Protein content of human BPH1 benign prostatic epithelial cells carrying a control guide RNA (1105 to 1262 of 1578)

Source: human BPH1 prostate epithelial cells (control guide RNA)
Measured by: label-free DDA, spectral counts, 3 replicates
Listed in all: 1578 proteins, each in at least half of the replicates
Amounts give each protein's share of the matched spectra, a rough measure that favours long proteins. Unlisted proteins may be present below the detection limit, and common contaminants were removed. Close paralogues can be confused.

1105. Adenosine 5'-monophosphoramidase HINT1 (HINT1) [P49773]	150 ppm
1106. Transmembrane emp24 domain-containing protein 4 (TMED4) [Q7Z7H5]	150 ppm
1107. Sterol-4-alpha-carboxylate 3-dehydrogenase, decarboxylating (NSDHL) [Q15738]	150 ppm
1108. U3 small nucleolar RNA-associated protein 15 homolog (UTP15) [Q8TED0]	150 ppm
1109. 4-trimethylaminobutyraldehyde dehydrogenase (ALDH9A1) [P49189]	150 ppm
1110. ATP synthase F(0) complex subunit e, mitochondrial (ATP5ME) [P56385]	150 ppm
1111. MKI67 FHA domain-interacting nucleolar phosphoprotein (NIFK) [Q9BYG3]	150 ppm
1112. Tubulin beta-6 chain (TUBB6) [Q9BUF5]	150 ppm
1113. Tetraspanin (CD9) [F5GXT1]	150 ppm
1114. Dolichyl-diphosphooligosaccharide--protein glycosyltransferase subunit DAD1 (DAD1) [P61803]	150 ppm
1115. Serine/threonine-protein kinase VRK1 (VRK1) [A0A7P0Z445]	150 ppm
1116. U6 snRNA-associated Sm-like protein LSm8 (LSM8) [O95777]	150 ppm
1117. Serine/threonine-protein phosphatase PP1-beta catalytic subunit (PPP1CB) [P62140]	150 ppm
1118. Histone acetyltransferase type B catalytic subunit (HAT1) [A0AAG2UVM1]	150 ppm
1119. Charged multivesicular body protein 4b (CHMP4B) [Q9H444]	150 ppm
1120. Small acidic protein (SMAP) [O00193]	150 ppm
1121. Transcription factor BTF3 (BTF3) [P20290]	150 ppm
1122. Zinc finger protein 638 (ZNF638) [Q14966]	150 ppm
1123. Macrophage migration inhibitory factor (MIF) [P14174]	150 ppm
1124. Stromal cell-derived factor 2 (SDF2) [Q99470]	150 ppm
1125. Transmembrane protein 205 (TMEM205) [Q6UW68]	150 ppm
1126. Neutral amino acid transporter B(0) (SLC1A5) [Q15758]	150 ppm
1127. RNA-binding protein 3 (RBM3) [P98179]	150 ppm
1128. Tumor protein D52 (H0YC42)	150 ppm
1129. SR-related and CTD-associated factor 4 (SCAF4) [O95104]	150 ppm
1130. Actin-related protein 2/3 complex subunit 5-like protein (ARPC5L) [Q9BPX5]	150 ppm
1131. C-terminal-binding protein 2 (CTBP2) [P56545]	150 ppm
1132. Pyruvate dehydrogenase E1 component subunit alpha (PDHA1) [Q5JPU2]	150 ppm
1133. Sec1 family domain-containing protein 1 (SCFD1) [Q8WVM8]	150 ppm
1134. G-rich sequence factor 1 (GRSF1) [Q12849]	150 ppm
1135. Cathepsin H (CTSH) [A0A7I2V3E8]	150 ppm
1136. Cleavage stimulation factor subunit 1 (CSTF1) [Q05048]	150 ppm
1137. Lysophosphatidylcholine acyltransferase 1 (LPCAT1) [Q8NF37]	150 ppm
1138. Lon protease homolog, mitochondrial (LONP1) [P36776]	150 ppm
1139. Tyrosine--tRNA ligase, cytoplasmic (YARS1) [P54577]	150 ppm
1140. Serine/arginine-rich splicing factor 10 (SRSF10) [O75494]	150 ppm, seen in 2 of 3
1141. N-alpha-acetyltransferase 15, NatA auxiliary subunit (NAA15) [Q9BXJ9]	150 ppm
1142. Chromobox protein homolog 5 (CBX5) [P45973]	150 ppm
1143. Zinc finger protein 207 (ZNF207) [X6R4W8]	150 ppm
1144. Dynamin-2 (DNM2) [P50570]	150 ppm
1145. AP-2 complex subunit alpha-1 (AP2A1) [O95782]	150 ppm
1146. Heat shock protein beta-1 (HSPB1) [A0A6Q8PGK1]	150 ppm
1147. Large proline-rich protein BAG6 (BAG6) [A0A7I2V508]	150 ppm
1148. Cartilage-associated protein (CRTAP) [O75718]	150 ppm
1149. Cysteine and glycine-rich protein 1 (CSRP1) [P21291]	150 ppm
1150. Importin subunit alpha-5 (KPNA1) [P52294]	150 ppm
1151. Succinate--CoA ligase [GDP-forming] subunit beta, mitochondrial (SUCLG2) [Q96I99]	150 ppm
1152. Calpain-2 catalytic subunit (CAPN2) [P17655]	150 ppm
1153. General transcription factor II-I (GTF2I) [A0A494C1K3]	150 ppm, seen in 2 of 3
1154. EF-hand domain-containing protein D2 (EFHD2) [Q96C19]	150 ppm, seen in 2 of 3
1155. Histone H2B type 3-B (H2BC26) [Q8N257]	130 ppm, seen in 2 of 3
1156. U3 small nucleolar RNA-associated protein 4 homolog (UTP4) [Q969X6]	130 ppm
1157. Ribosome biogenesis protein WDR12 (WDR12) [Q9GZL7]	130 ppm
1158. Pre-mRNA-splicing factor 38A (PRPF38A) [Q8NAV1]	130 ppm
1159. ATP synthase F(0) complex subunit k, mitochondrial (ATP5MK) [Q96IX5]	130 ppm
1160. U6 snRNA-associated Sm-like protein LSm2 (LSM2) [Q9Y333]	130 ppm
1161. Scavenger receptor class B member 2 (SCARB2) [A0A1W2PRS1]	130 ppm
1162. Vesicle transport protein GOT1B (GOLT1B) [Q9Y3E0]	130 ppm
1163. Bridge-like lipid transfer protein family member 3A (BLTP3A) [Q6BDS2]	130 ppm, seen in 2 of 3
1164. Cysteine and glycine-rich protein 2 (CSRP2) [Q16527]	130 ppm
1165. COP9 signalosome complex subunit 2 (COPS2) [P61201]	130 ppm
1166. Growth factor receptor-bound protein 2 (GRB2) [P62993]	130 ppm
1167. Transmembrane emp24 domain-containing protein 5 (TMED5) [Q9Y3A6]	130 ppm
1168. Arginine and glutamate-rich protein 1 (ARGLU1) [Q9NWB6]	130 ppm
1169. Ribosomal RNA small subunit methyltransferase NEP1 (EMG1) [Q92979]	130 ppm
1170. CYFIP related Rac1 interactor B (CYRIB) [A0A8V8TMP7]	130 ppm
1171. Glutathione peroxidase (GPX4) [K7EKX7]	130 ppm
1172. WD repeat-containing protein 82 (WDR82) [Q6UXN9]	130 ppm
1173. NADH:ubiquinone oxidoreductase subunit S6 (NDUFS6) [D6RBT3]	130 ppm
1174. Methionine adenosyltransferase 2 subunit beta (MAT2B) [A0A8Q3WK80]	130 ppm
1175. Centromere protein V (CENPV) [Q7Z7K6]	130 ppm
1176. Translational activator of cytochrome c oxidase 1 (TACO1) [Q9BSH4]	130 ppm
1177. Platelet-activating factor acetylhydrolase IB subunit alpha2 (PAFAH1B2) [P68402]	130 ppm
1178. Synaptic vesicle membrane protein VAT-1 homolog (VAT1) [Q99536]	130 ppm
1179. DnaJ homolog subfamily C member 8 (DNAJC8) [O75937]	130 ppm
1180. BAG family molecular chaperone regulator 2 (BAG2) [O95816]	130 ppm
1181. Adenosylhomocysteinase 3 (AHCYL2) [Q96HN2]	130 ppm
1182. Histone H3-7 (H3-7) [Q5TEC6]	130 ppm
1183. AP-2 complex subunit mu (AP2M1) [E9PFW3]	130 ppm
1184. Histone deacetylase 1 (HDAC1) [A0ABB0MVA0]	130 ppm
1185. Eukaryotic translation elongation factor 1 epsilon-1 (EEF1E1) [O43324]	130 ppm
1186. Putative lipid scramblase CLPTM1 (CLPTM1) [O96005]	130 ppm
1187. Large ribosomal subunit protein mL43 (MRPL43) [Q8N983]	130 ppm
1188. Signal recognition particle subunit SRP68 (SRP68) [Q9UHB9]	130 ppm
1189. Large ribosomal subunit protein eL39 (RPL39) [P62891]	130 ppm
1190. Survival motor neuron protein (SMN1) [E7EQZ4]	130 ppm
1191. Large ribosomal subunit protein eL37 (RPL37) [P61927]	130 ppm
1192. ER membrane protein complex subunit 2 (EMC2) [Q15006]	130 ppm
1193. AP-1 complex subunit gamma-1 (AP1G1) [O43747]	130 ppm
1194. N-acylneuraminate cytidylyltransferase (CMAS) [Q8NFW8]	130 ppm
1195. Bystin (BYSL) [Q13895]	130 ppm
1196. NADH dehydrogenase [ubiquinone] 1 alpha subcomplex subunit 13 (NDUFA13) [Q9P0J0]	130 ppm
1197. ATPase GET3 (GET3) [O43681]	130 ppm
1198. E3 ubiquitin/ISG15 ligase TRIM25 (TRIM25) [Q14258]	130 ppm
1199. Protein BUD31 homolog (BUD31) [P41223]	130 ppm
1200. Small ribosomal subunit protein uS7m (MRPS7) [J3QLS3]	130 ppm
1201. Dihydrolipoamide acetyltransferase component of pyruvate dehydrogenase complex (DBT) [A0A7P0Z494]	130 ppm
1202. Golgi SNAP receptor complex member 1 (GOSR1) [O95249]	130 ppm
1203. Translocon-associated protein subunit gamma (SSR3) [Q9UNL2]	130 ppm
1204. PVR cell adhesion molecule (PVR) [A0A0C4DG49]	130 ppm
1205. KRR1 small subunit processome component homolog (KRR1) [Q13601]	130 ppm
1206. Ataxin-2-like protein (ATXN2L) [Q8WWM7]	130 ppm
1207. Spermine synthase (SMS) [P52788]	130 ppm
1208. Golgi apparatus protein 1 (GLG1) [Q92896]	130 ppm
1209. Large ribosomal subunit protein uL11m (MRPL11) [Q9Y3B7]	130 ppm
1210. Large ribosomal subunit protein mL38 (MRPL38) [Q96DV4]	130 ppm
1211. Protein NDRG1 (NDRG1) [Q92597]	130 ppm
1212. Unconventional myosin-VI (MYO6) [A0A590UJ40]	130 ppm
1213. CUB domain-containing protein 1 (CDCP1) [Q9H5V8]	130 ppm
1214. Cell growth-regulating nucleolar protein (LYAR) [Q9NX58]	130 ppm
1215. Adenosine 3'-phospho 5'-phosphosulfate transporter 1 (SLC35B2) [Q8TB61]	130 ppm
1216. Ribose-phosphate pyrophosphokinase 1 (PRPS1) [P60891]	130 ppm, seen in 2 of 3
1217. Proline-, glutamic acid- and leucine-rich protein 1 (PELP1) [Q8IZL8]	130 ppm
1218. General transcription factor IIF subunit 1 (GTF2F1) [P35269]	130 ppm
1219. NADH dehydrogenase [ubiquinone] 1 alpha subcomplex subunit 10, mitochondrial (NDUFA10) [A0A087WXC5]	130 ppm
1220. DNA repair protein RAD50 (RAD50) [Q92878]	130 ppm
1221. Mitogen-activated protein kinase 1 (MAPK1) [P28482]	130 ppm
1222. Large ribosomal subunit protein bL17m (MRPL17) [Q9NRX2]	130 ppm
1223. Myristoylated alanine-rich C-kinase substrate (MARCKS) [P29966]	130 ppm
1224. La-related protein 1 (LARP1) [Q6PKG0]	130 ppm, seen in 2 of 3
1225. Targeting protein for Xklp2 (TPX2) [Q9ULW0]	130 ppm, seen in 2 of 3
1226. SWI/SNF complex subunit SMARCC1 (SMARCC1) [Q92922]	110 ppm, seen in 2 of 3
1227. Glutathione S-transferase 3, mitochondrial (MGST3) [Q5VV89]	110 ppm, seen in 2 of 3
1228. Alpha-centractin (ACTR1A) [P61163]	110 ppm, seen in 2 of 3
1229. Pentatricopeptide repeat-containing protein 1, mitochondrial (ATP5MF-PTCD1) [G3V325]	110 ppm, seen in 2 of 3
1230. Cytochrome c oxidase subunit NDUFA4 (NDUFA4) [O00483]	110 ppm, seen in 2 of 3
1231. Prostaglandin E synthase 2 (PTGES2) [Q9H7Z7]	110 ppm
1232. Pumilio homolog 3 (PUM3) [Q15397]	110 ppm
1233. Methylosome protein WDR77 (WDR77) [Q9BQA1]	110 ppm
1234. WD repeat-containing protein 75 (WDR75) [Q8IWA0]	110 ppm
1235. Phenylalanine--tRNA ligase alpha subunit (FARSA) [Q9Y285]	110 ppm
1236. Ribosome maturation protein SBDS (SBDS) [Q9Y3A5]	110 ppm
1237. Small ribosomal subunit protein mS27 (MRPS27) [A0A8Q3WKF1]	110 ppm
1238. Mitochondrial import receptor subunit TOM20 homolog (TOMM20) [Q15388]	110 ppm
1239. GrpE protein homolog 1, mitochondrial (GRPEL1) [Q9HAV7]	110 ppm
1240. Gelsolin (GSN) [P06396]	110 ppm, seen in 2 of 3
1241. Saccharopine dehydrogenase-like oxidoreductase (SCCPDH) [Q8NBX0]	110 ppm, seen in 2 of 3
1242. Aldehyde dehydrogenase X, mitochondrial (ALDH1B1) [P30837]	110 ppm, seen in 2 of 3
1243. Chitinase domain-containing protein 1 (CHID1) [Q9BWS9]	110 ppm
1244. Derlin-1 (DERL1) [Q9BUN8]	110 ppm
1245. Protein YIF1A (YIF1A) [O95070]	110 ppm
1246. Beta-1,4-galactosyltransferase 1 (B4GALT1) [P15291]	110 ppm
1247. Bcl-2-like protein 1 (BCL2L1) [Q5TE64]	110 ppm
1248. Podocalyxin (PODXL) [O00592]	110 ppm
1249. Nucleolar protein 11 (NOL11) [Q9H8H0]	110 ppm
1250. Endothelial protein C receptor (PROCR) [Q9UNN8]	110 ppm
1251. CD63 antigen (CD63) [P08962]	110 ppm
1252. Protein PRRC1 (PRRC1) [Q96M27]	110 ppm
1253. DNA topoisomerase 2-beta (TOP2B) [Q02880]	110 ppm
1254. Replication protein A 14 kDa subunit (RPA3) [P35244]	110 ppm
1255. 3-beta-hydroxysteroid-Delta(8),Delta(7)-isomerase (EBP) [Q15125]	110 ppm
1256. Cytochrome c oxidase subunit 6B1 (COX6B1) [P14854]	110 ppm
1257. Casein kinase II subunit alpha' (CSNK2A2) [P19784]	110 ppm
1258. Mitochondrial ribosomal protein S34 (MRPS34) [C9JJ19]	110 ppm
1259. H/ACA ribonucleoprotein complex subunit 3 (NOP10) [Q9NPE3]	110 ppm
1260. ATP synthase F(1) complex subunit delta, mitochondrial (ATP5F1D) [P30049]	110 ppm
1261. NADH dehydrogenase [ubiquinone] 1 alpha subcomplex assembly factor 2 (NDUFAF2) [Q8N183]	110 ppm
1262. Serine/arginine-rich splicing factor 5 (SRSF5) [Q13243]	110 ppm